## Prob1 Proline-rich basic protein 1 in Rattus norvegicus

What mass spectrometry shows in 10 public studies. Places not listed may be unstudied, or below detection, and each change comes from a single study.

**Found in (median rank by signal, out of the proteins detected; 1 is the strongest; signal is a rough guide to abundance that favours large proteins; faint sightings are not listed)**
left atrium	rank 1300 of 5600 (1 study)
right atrium	rank 1300 of 5700 (1 study)
right ventricle	rank 1700 of 5300 (1 study)
left ventricle	rank 1700 of 5400 (1 study)
skeletal muscle	rank 1400 of 3400 (1 study)
heart	rank 1700 of 4600 (5 studies, 380 to 2000)
heart left ventricle	rank 1800 of 3600 (2 studies, 1700 to 2000)

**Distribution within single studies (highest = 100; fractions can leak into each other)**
skeletal muscle 100

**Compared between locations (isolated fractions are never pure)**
heart tissue of rats | left atrium vs left ventricle | 1.6-fold higher (n=3)
Rattus norvegicus | leg muscle vs kidney | quantified only in leg muscle (n=4)

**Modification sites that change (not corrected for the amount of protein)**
S911 phosphorylation (F1M6Z4): kidney of Wistar rats | cyclosporine A (3 days) vs saline vehicle | 2-fold higher (n=4)